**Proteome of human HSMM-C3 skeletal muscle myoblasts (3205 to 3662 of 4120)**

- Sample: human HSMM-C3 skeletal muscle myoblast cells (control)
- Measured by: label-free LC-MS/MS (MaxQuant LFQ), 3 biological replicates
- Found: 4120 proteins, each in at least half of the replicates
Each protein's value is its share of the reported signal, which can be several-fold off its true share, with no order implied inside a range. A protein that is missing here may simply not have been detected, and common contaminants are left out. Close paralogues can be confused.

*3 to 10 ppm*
gene	description
AASDHPPT	L-aminoadipate-semialdehyde dehydrogenase-phosphopantetheinyl transferase
AASS	Alpha-aminoadipic semialdehyde synthase, mitochondrial
ABCF3	ATP-binding cassette sub-family F member 3
ABT1	Activator of basal transcription 1
ACADS	Short-chain specific acyl-CoA dehydrogenase, mitochondrial
ACVR1	Activin receptor type-1
AHDC1	Transcription factor Gibbin
AHNAK2	Protein AHNAK2
AKAP9	A-kinase anchor protein 9
ALDH5A1	Succinate-semialdehyde dehydrogenase, mitochondrial
AMFR	E3 ubiquitin-protein ligase AMFR
ANKFY1	Rabankyrin-5
APLP2	Amyloid beta precursor like protein 2
ARFGAP2	ADP-ribosylation factor GTPase-activating protein 2
ARFIP1	Arfaptin-1
ARHGEF10	Rho guanine nucleotide exchange factor 10
ARHGEF7	Rho guanine nucleotide exchange factor 7
ARMC8	Armadillo repeat-containing protein 8
ARMT1	Damage-control phosphatase ARMT1
ARSA	Arylsulfatase A
ASCC2	Activating signal cointegrator 1 complex subunit 2
ASL	Argininosuccinate lyase
ASMTL	Probable bifunctional dTTP/UTP pyrophosphatase/methyltransferase protein
ATG3	Ubiquitin-like-conjugating enzyme ATG3
ATP5MF	ATP synthase F(0) complex subunit f, mitochondrial
B4GAT1	Beta-1,4-glucuronyltransferase 1
BABAM2	BRISC and BRCA1-A complex member 2
BET1L	BET1-like protein
BMS1	Ribosome biogenesis protein BMS1 homolog
BPTF	Nucleosome-remodeling factor subunit BPTF
BRD3	Bromodomain-containing protein 3
BZW2	eIF5-mimic protein 1
C12orf57	Protein C10
C8orf33	UPF0488 protein C8orf33
CA3	Carbonic anhydrase 3
CAB39	Calcium-binding protein 39
CALHM5	Calcium homeostasis modulator protein 5
CAMSAP2	Calmodulin-regulated spectrin-associated protein 2
CANT1	Soluble calcium-activated nucleotidase 1
CASP3	Caspase-3
CBLL1	E3 ubiquitin-protein ligase Hakai
CCDC134	Coiled-coil domain-containing protein 134
CCDC50	Coiled-coil domain-containing protein 50
CCDC9B	Coiled-coil domain-containing protein 9B
CDCA5	Sororin
CDCA8	Borealin
CDK2AP1/CDK2AP2	Cyclin-dependent kinase 2-associated protein 1
CDK5	Cyclin-dependent kinase 5
CDK7	Cyclin-dependent kinase 7
CFAP20	Cilia- and flagella-associated protein 20
CHCHD6	MICOS complex subunit MIC25
CHLSN	Protein cholesin
CHMP1B	Charged multivesicular body protein 1b
CHORDC1	Cysteine and histidine-rich domain-containing protein 1
CIP2A	Protein CIP2A
CIT	Citron Rho-interacting kinase
CLN6	Ceroid-lipofuscinosis neuronal protein 6
CLUH	Clustered mitochondria protein homolog
CMTR1	Cap-specific mRNA (nucleoside-2'-O-)-methyltransferase 1
CNOT7	CCR4-NOT transcription complex subunit 7
CNOT9	CCR4-NOT transcription complex subunit 9
COG6	Conserved oligomeric Golgi complex subunit 6
COG7	Conserved oligomeric Golgi complex subunit 7
COL14A1	Collagen alpha-1(XIV) chain
COL3A1	Collagen alpha-1(III) chain
COL4A1	Collagen alpha-1(IV) chain
COL5A2	Collagen alpha-2(V) chain
COMMD9	COMM domain-containing protein 9
COQ7	NADPH-dependent 3-demethoxyubiquinone 3-hydroxylase, mitochondrial
CPEB4	Cytoplasmic polyadenylation element-binding protein 4
CREBBP	CREB-binding protein
CSK	Tyrosine-protein kinase CSK
CSPG4	Chondroitin sulfate proteoglycan 4
CUL5	Cullin-5
CWC22	Pre-mRNA-splicing factor CWC22 homolog
CWF19L1	CWF19-like protein 1
CYBC1	Cytochrome b-245 chaperone 1
CYRIB	CYFIP-related Rac1 interactor B
CZIB	CXXC motif containing zinc binding protein
DAGLB	Diacylglycerol lipase-beta
DAXX	Death domain-associated protein 6
DCAF1	DDB1- and CUL4-associated factor 1
DCTD	Deoxycytidylate deaminase
DDX3Y	ATP-dependent RNA helicase DDX3Y
DHFR	Dihydrofolate reductase
DHODH	Dihydroorotate dehydrogenase (quinone), mitochondrial
DHTKD1	2-oxoadipate dehydrogenase complex component E1
DLGAP5	Disks large-associated protein 5
DMAC2	Distal membrane-arm assembly complex protein 2
DNAJB14	DnaJ homolog subfamily B member 14
DNAJC17	DnaJ homolog subfamily C member 17
DNAJC9	DnaJ homolog subfamily C member 9
DPP7	Dipeptidyl peptidase 2
DPP9	Dipeptidyl peptidase 9
DSN1	Kinetochore-associated protein DSN1 homolog
DUS3L	tRNA-dihydrouridine(47) synthase [NAD(P)(+)]-like
DYNLT3	Dynein light chain Tctex-type 3
DZIP3	E3 ubiquitin-protein ligase DZIP3
EFR3A	Protein EFR3 homolog A
EIF2B4	Translation initiation factor eIF2B subunit delta
EIF4E2	Eukaryotic translation initiation factor 4E type 2
ELAVL2/ELAVL4	ELAV-like protein 2
ELP2	Elongator complex protein 2
ENAH	Protein enabled homolog
ENOPH1	Enolase-phosphatase E1
EPS15L1	Epidermal growth factor receptor substrate 15-like 1
ERC1	ELKS/Rab6-interacting/CAST family member 1
ERMP1	Endoplasmic reticulum metallopeptidase 1
EVPL	Envoplakin
EXOC4	Exocyst complex component 4
EXOG	Nuclease EXOG, mitochondrial
EZH2	Histone-lysine N-methyltransferase EZH2
FAHD2A/FAHD2B	Oxaloacetate tautomerase FAHD2A, mitochondrial
FAM114A2	Protein FAM114A2
FAM177A1	Protein FAM177A1
FAM210A	Protein FAM210A
FAM241A	Uncharacterized protein FAM241A
FAM91A1	Protein FAM91A1
FARS2	Phenylalanine--tRNA ligase, mitochondrial
FASTKD1	FAST kinase domain-containing protein 1, mitochondrial
FDFT1	Squalene synthase
FDX1	Adrenodoxin, mitochondrial
FGD4	FYVE, RhoGEF and PH domain-containing protein 4
FHOD1	FH1/FH2 domain-containing protein 1
FNTA	Protein farnesyltransferase/geranylgeranyltransferase type-1 subunit alpha
FNTB	Protein farnesyltransferase subunit beta
FOCAD	Focadhesin
FOXRED1	FAD-dependent oxidoreductase domain-containing protein 1
FRG1	Protein FRG1
FUT8	Alpha-(1,6)-fucosyltransferase
FYTTD1	UAP56-interacting factor
GALK1	Galactokinase
GATM	Glycine amidinotransferase, mitochondrial
GDE1	Glycerophosphodiester phosphodiesterase 1
GGA2	ADP-ribosylation factor-binding protein GGA2
GID8	Glucose-induced degradation protein 8 homolog
GLE1	mRNA export factor GLE1
GNAI1	Guanine nucleotide-binding protein G(i) subunit alpha-1
GNG5	Guanine nucleotide-binding protein G(I)/G(S)/G(O) subunit gamma-5
GOLM1	Golgi membrane protein 1
GON7	EKC/KEOPS complex subunit GON7
GPR107	Protein GPR107
GPT2	Alanine aminotransferase 2
GPX7	Glutathione peroxidase 7
GRB2	Growth factor receptor-bound protein 2
GTPBP10	GTP-binding protein 10
GUF1	Translation factor GUF1, mitochondrial
HIP1	Huntingtin-interacting protein 1
HLTF	Helicase-like transcription factor
HOOK3	Protein Hook homolog 3
IFIT3	Interferon-induced protein with tetratricopeptide repeats 3
IFITM1/IFITM2/IFITM3	Interferon-induced transmembrane protein 1
IGF1R	Insulin-like growth factor 1 receptor
IKBKB	Inhibitor of nuclear factor kappa-B kinase subunit beta
IMP4	U3 small nucleolar ribonucleoprotein protein IMP4
IMPA1	Inositol monophosphatase 1
INIP	SOSS complex subunit C
INTS13	Integrator complex subunit 13
INTS2	Integrator complex subunit 2
INTS4	Integrator complex subunit 4
INTS6	Integrator complex subunit 6
IPO11	Importin-11
IRF2BP1	Interferon regulatory factor 2-binding protein 1
IRGQ	Immunity-related GTPase family Q protein
ISG15	Ubiquitin-like protein ISG15
ISOC1	Isochorismatase domain-containing protein 1
ISY1	Pre-mRNA-splicing factor ISY1 homolog
ITCH	E3 ubiquitin-protein ligase Itchy homolog
ITGA1	Integrin alpha-1
ITPA	Inosine triphosphate pyrophosphatase
JMJD6	Bifunctional arginine demethylase and lysyl-hydroxylase JMJD6
JPT2	Jupiter microtubule associated homolog 2
JUP	Junction plakoglobin
KDM2A	Lysine-specific demethylase 2A
KIF2A	Kinesin-like protein KIF2A
KIF5C	Kinesin heavy chain isoform 5C
KIRREL1	Kin of IRRE-like protein 1
KLHL41	Kelch-like protein 41
KLHL42	Kelch-like protein 42
KNTC1	Kinetochore-associated protein 1
KYAT3	Kynurenine--oxoglutarate transaminase 3
LAMA5	Laminin subunit alpha-5
LARP4	La-related protein 4
LARP4B	La-related protein 4B
LARS2	Leucine--tRNA ligase, mitochondrial
LCMT2	tRNA wybutosine-synthesizing protein 4
LDAH	Lipid droplet-associated hydrolase
LIMCH1	LIM and calponin homology domains-containing protein 1
LLGL1	Lethal(2) giant larvae protein homolog 1
LLPH	Protein LLP homolog
LPCAT1	Lysophosphatidylcholine acyltransferase 1
LPCAT3	Lysophospholipid acyltransferase 5
LRRC17	Leucine-rich repeat-containing protein 17
LRRC40	Leucine-rich repeat-containing protein 40
LRRC47	Leucine-rich repeat-containing protein 47
LRWD1	Leucine-rich repeat and WD repeat-containing protein 1
LYPLA2	Acyl-protein thioesterase 2
LYRM4	LYR motif-containing protein 4
MADD	MAP kinase-activating death domain protein
MANBAL	Protein MANBAL
MAP2K4	Dual specificity mitogen-activated protein kinase kinase 4
MAPK3	Mitogen-activated protein kinase 3
MAPKAPK3	MAP kinase-activated protein kinase 3
MCMBP	Mini-chromosome maintenance complex-binding protein
MCUB	Calcium uniporter regulatory subunit MCUb, mitochondrial
MED1	Mediator of RNA polymerase II transcription subunit 1
MED12	Mediator of RNA polymerase II transcription subunit 12
MED17	Mediator of RNA polymerase II transcription subunit 17
MED20	Mediator of RNA polymerase II transcription subunit 20
MED22	Mediator of RNA polymerase II transcription subunit 22
MED23	Mediator of RNA polymerase II transcription subunit 23
MED24	Mediator of RNA polymerase II transcription subunit 24
MED30	Mediator of RNA polymerase II transcription subunit 30
MEN1	Menin
MFGE8	Lactadherin
MGLL	Monoglyceride lipase
MINPP1	Multiple inositol polyphosphate phosphatase 1
MIOS	GATOR2 complex protein MIOS
MLF2	Myeloid leukemia factor 2
MPV17	Mitochondrial inner membrane protein Mpv17
MRM3	rRNA methyltransferase 3, mitochondrial
MRPL18	Large ribosomal subunit protein uL18m
MRPL20	Large ribosomal subunit protein bL20m
MRPL34	Large ribosomal subunit protein bL34m
MRPL54	Large ribosomal subunit protein mL54
MRPL57	Large ribosomal subunit protein mL63
MRPS24	Small ribosomal subunit protein uS3m
MSRB3	Methionine-R-sulfoxide reductase B3
MTERF3	Transcription termination factor 3, mitochondrial
MTRES1	Mitochondrial transcription rescue factor 1
MYH10	Myosin-10
MYO18A	Unconventional myosin-XVIIIa
MYO18B	Unconventional myosin-XVIIIb
NCAPH2	Condensin-2 complex subunit H2
NCOR2	Nuclear receptor corepressor 2
NDUFA11	NADH dehydrogenase [ubiquinone] 1 alpha subcomplex subunit 11
NDUFAF1	Complex I intermediate-associated protein 30, mitochondrial
NDUFAF7	Protein arginine methyltransferase NDUFAF7, mitochondrial
NDUFS4	NADH dehydrogenase [ubiquinone] iron-sulfur protein 4, mitochondrial
NEDD1	Protein NEDD1
NEK9	Serine/threonine-protein kinase Nek9
NFIX	Nuclear factor 1 X-type
NFKB1	Nuclear factor NF-kappa-B p105 subunit
NHLRC2	NHL repeat-containing protein 2
NOL10	Nucleolar protein 10
NOP9	Nucleolar protein 9
NOTCH3	Neurogenic locus notch homolog protein 3
NSL1	Kinetochore-associated protein NSL1 homolog
NSMCE1	Non-structural maintenance of chromosomes element 1 homolog
NT5DC1	5'-nucleotidase domain-containing protein 1
NUBP2	Cytosolic Fe-S cluster assembly factor NUBP2
NUFIP2	FMR1-interacting protein NUFIP2
ODR4	Protein odr-4 homolog
OGFOD3	2-oxoglutarate and iron-dependent oxygenase domain-containing protein 3
ORC2	Origin recognition complex subunit 2
ORC5	Origin recognition complex subunit 5
ORMDL2	ORM1-like protein 2
ORMDL3	ORM1-like protein 3
OSBPL9	Oxysterol-binding protein-related protein 9
OSTC	Oligosaccharyltransferase complex subunit OSTC
PARP4	Protein mono-ADP-ribosyltransferase PARP4
PAXBP1	PAX3- and PAX7-binding protein 1
PBX1	Pre-B-cell leukemia transcription factor 1
PCBP4	Poly(rC)-binding protein 4
PCDH7	Protocadherin-7
PDF	Peptide deformylase, mitochondrial
PDXK	Pyridoxal kinase
PEG10	Retrotransposon-derived protein PEG10
PELO	Protein pelota homolog
PEPD	Xaa-Pro dipeptidase
PEX14	Peroxisomal membrane protein PEX14
PEX19/DCAF8	Peroxisomal biogenesis factor 19
PHF10	PHD finger protein 10
PHF8	Histone lysine demethylase PHF8
PIH1D1	PIH1 domain-containing protein 1
PIP4K2C	Phosphatidylinositol 5-phosphate 4-kinase type-2 gamma
PIP4P1	Type 1 phosphatidylinositol 4,5-bisphosphate 4-phosphatase
PIR	Pirin
PKMYT1	Membrane-associated tyrosine- and threonine-specific cdc2-inhibitory kinase
PNMA5	Paraneoplastic antigen-like protein 5
PNPLA8	Calcium-independent phospholipase A2-gamma
POGLUT2	Protein O-glucosyltransferase 2
POLA1	DNA polymerase alpha catalytic subunit
POLA2	DNA polymerase alpha subunit B
POLR1G	DNA-directed RNA polymerase I subunit RPA34
POLRMT	DNA-directed RNA polymerase, mitochondrial
PPAN	Suppressor of SWI4 1 homolog
PPIC	Peptidyl-prolyl cis-trans isomerase C
PPID	Peptidyl-prolyl cis-trans isomerase D
PPP2R5C	Serine/threonine-protein phosphatase 2A 56 kDa regulatory subunit gamma isoform
PPP3CB	Serine/threonine-protein phosphatase 2B catalytic subunit beta isoform
PRIM2	DNA primase large subunit
PRKACB	cAMP-dependent protein kinase catalytic subunit beta
PRKCI	Protein kinase C iota type
PRKD1	Serine/threonine-protein kinase D1
PRKG1	cGMP-dependent protein kinase 1
PROS1	Vitamin K-dependent protein S
PSME4	Proteasome activator complex subunit 4
PSPH	Phosphoserine phosphatase
PTBP3	Polypyrimidine tract-binding protein 3
PTGR3	Prostaglandin reductase 3
PTPN2	Tyrosine-protein phosphatase non-receptor type 2
PTPN23	Tyrosine-protein phosphatase non-receptor type 23
PTTG1IP	Pituitary tumor-transforming gene 1 protein-interacting protein
PUM2	Pumilio homolog 2
PUS1	Pseudouridylate synthase 1 homolog
QTRT1	Queuine tRNA-ribosyltransferase catalytic subunit 1
RAB11FIP5	Rab11 family-interacting protein 5
RAB31	Ras-related protein Rab-31
RAB3GAP2	Rab3 GTPase-activating protein non-catalytic subunit
RAB4A	Ras-related protein Rab-4A
RABEP1	Rab GTPase-binding effector protein 1
RAMAC	RNA guanine-N7 methyltransferase activating subunit
RANBP9	Ran-binding protein 9
RASA3	Ras GTPase-activating protein 3
RCC1L	RCC1-like G exchanging factor-like protein
RCOR3	REST corepressor 3
REXO4	RNA exonuclease 4
RHBDD2	Rhomboid domain-containing protein 2
RINT1	RAD50-interacting protein 1
RMND1	Required for meiotic nuclear division protein 1 homolog
RNASEH2A	Ribonuclease H2 subunit A
RNASEH2C	Ribonuclease H2 subunit C
RNF170	E3 ubiquitin-protein ligase RNF170
RNF26	E3 ubiquitin-protein ligase RNF26
RPP25L	Ribonuclease P protein subunit p25-like protein
RPP40	Ribonuclease P protein subunit p40
RRAGA/RRAGB	Ras-related GTP-binding protein A
RSL24D1	Probable ribosome biogenesis protein RLP24
RTCA	RNA 3'-terminal phosphate cyclase
RTF1	RNA polymerase-associated protein RTF1 homolog
RXRA	Retinoic acid receptor RXR-alpha
SAG	S-arrestin
SAMD1	Sterile alpha motif domain-containing protein 1
SAP30	Histone deacetylase complex subunit SAP30
SAP30BP	SAP30-binding protein
SCOC	Short coiled-coil protein
SEC23IP	SEC23-interacting protein
SEC24B	Protein transport protein Sec24B
SEMA4C	Semaphorin-4C
SERPINE2	Glia-derived nexin
SGCB	Beta-sarcoglycan
SH3KBP1	SH3 domain-containing kinase-binding protein 1
SIRT2	NAD-dependent protein deacetylase sirtuin-2
SIRT3	NAD-dependent protein deacetylase sirtuin-3, mitochondrial
SKIC3	Superkiller complex protein 3
SLAIN2	SLAIN motif-containing protein 2
SLC12A9	Solute carrier family 12 member 9
SLC1A4	Neutral amino acid transporter A
SLC20A1	Sodium-dependent phosphate transporter 1
SLC25A10	Mitochondrial dicarboxylate carrier
SLC25A29	Mitochondrial basic amino acids transporter
SLC25A32	Solute carrier family 25 member 32
SLC25A33	Solute carrier family 25 member 33
SLC39A1	Zinc transporter ZIP1
SLFN5	Schlafen family member 5
SMARCA2	SWI/SNF-related matrix-associated actin-dependent regulator of chromatin subfamily A member 2
SMARCAD1	SWI/SNF-related matrix-associated actin-dependent regulator of chromatin subfamily A containing DEAD/H box 1
SMYD5	Protein-lysine N-trimethyltransferase SMYD5
SNAP29	Synaptosomal-associated protein 29
SORD	Sorbitol dehydrogenase
SPART	Spartin
SPC24	Kinetochore protein Spc24
SPECC1	Cytospin-B
SPNS1	Protein spinster homolog 1
SPOUT1	28S rRNA (uridine-N(3))-methyltransferase
SRFBP1	Serum response factor-binding protein 1
SS18	Protein SSXT
STAM2	Signal transducing adapter molecule 2
STARD7	StAR-related lipid transfer protein 7, mitochondrial
STAT2	Signal transducer and activator of transcription 2
STBD1	Starch-binding domain-containing protein 1
STK26	Serine/threonine-protein kinase 26
STOM	Stomatin
STX16	Syntaxin-16
SUPV3L1	ATP-dependent RNA helicase SUPV3L1, mitochondrial
SWAP70	Switch-associated protein 70
TAF10	Transcription initiation factor TFIID subunit 10
TAF2	Transcription initiation factor TFIID subunit 2
TAF6L	TAF6-like RNA polymerase II p300/CBP-associated factor-associated factor 65 kDa subunit 6L
TAF9	Transcription initiation factor TFIID subunit 9
TAPBPL	Tapasin-related protein
TBC1D13	TBC1 domain family member 13
TBC1D24	TBC1 domain family member 24
TELO2	Telomere length regulation protein TEL2 homolog
TENM3	Teneurin-3
TFCP2	Alpha-globin transcription factor CP2
TGM2	Protein-glutamine gamma-glutamyltransferase 2
THBD	Thrombomodulin
THOP1	Thimet oligopeptidase
THUMPD3	tRNA (guanine(6)-N(2))-methyltransferase THUMP3
TIMM17B	Mitochondrial import inner membrane translocase subunit Tim17-B
TK1	Thymidine kinase, cytosolic
TLK2/TLK1	Serine/threonine-protein kinase tousled-like 2
TMBIM6	Bax inhibitor 1
TMED3	Transmembrane emp24 domain-containing protein 3
TMEM179B	Transmembrane protein 179B
TMEM222	Transmembrane protein 222
TMEM230	Transmembrane protein 230
TMEM41A	Transmembrane protein 41A
TMEM65	Transmembrane protein 65
TMEM9	Proton-transporting V-type ATPase complex assembly regulator TMEM9
TMF1	TATA element modulatory factor
TMUB1	Transmembrane and ubiquitin-like domain-containing protein 1
TNFRSF10B	Tumor necrosis factor receptor superfamily member 10B
TOM1	Target of Myb1 membrane trafficking protein
TOR3A	Torsin-3A
TRABD	TraB domain-containing protein
TRAFD1	TRAF-type zinc finger domain-containing protein 1
TRIM23	E3 ubiquitin-protein ligase TRIM23
TRMT1L	tRNA (guanine(27)-N(2))-dimethyltransferase
TRMT5	tRNA (guanine(37)-N(1))-methyltransferase
TRUB1	Pseudouridylate synthase TRUB1
TSEN34	tRNA-splicing endonuclease subunit Sen34
TSPAN9	Tetraspanin-9
TSPYL1	Testis-specific Y-encoded-like protein 1
TSR1	Pre-rRNA-processing protein TSR1 homolog
TST	Thiosulfate sulfurtransferase
TTC17	Tetratricopeptide repeat protein 17
TTC4	Tetratricopeptide repeat protein 4
TUBB2A	Tubulin beta-2A chain
TUBGCP3	Gamma-tubulin complex component 3
TUSC3	Dolichyl-diphosphooligosaccharide--protein glycosyltransferase subunit TUSC3
TXNDC15	Thioredoxin domain-containing protein 15
TXNDC16	Thioredoxin domain-containing protein 16
TYMS	Thymidylate synthase
UBE2C	Ubiquitin-conjugating enzyme E2 C
UBR4	E3 ubiquitin-protein ligase UBR4
UFC1	Ubiquitin-fold modifier-conjugating enzyme 1
UGCG	Ceramide glucosyltransferase
UPF3B	Regulator of nonsense transcripts 3B
UROD	Uroporphyrinogen decarboxylase
USP48	Ubiquitin carboxyl-terminal hydrolase 48
UTP25	U3 small nucleolar RNA-associated protein 25 homolog
UTP3	Something about silencing protein 10
UTP6	U3 small nucleolar RNA-associated protein 6 homolog
VAMP8	Vesicle-associated membrane protein 8
VPS52	Vacuolar protein sorting-associated protein 52 homolog
VRK2	Serine/threonine-protein kinase VRK2
VTI1B	Vesicle transport through interaction with t-SNAREs homolog 1B
VWA8	von Willebrand factor A domain-containing protein 8
WAPL	Wings apart-like protein homolog
WASHC4	WASH complex subunit 4
WASHC5	WASH complex subunit 5
WASL	Actin nucleation-promoting factor WASL
WBP4	WW domain-binding protein 4
WDR43	WD repeat-containing protein 43
WDR74	WD repeat-containing protein 74
WDR76	WD repeat-containing protein 76
WIZ	Protein Wiz
XXYLT1	Xyloside xylosyltransferase 1
YIPF4	Protein YIPF4
YIPF6	Protein YIPF6
ZMYM4	Zinc finger MYM-type protein 4
ZNF30	Zinc finger protein 30
ZNF687	Zinc finger protein 687
ZPR1	Zinc finger protein ZPR1
ZYG11B	Protein zyg-11 homolog B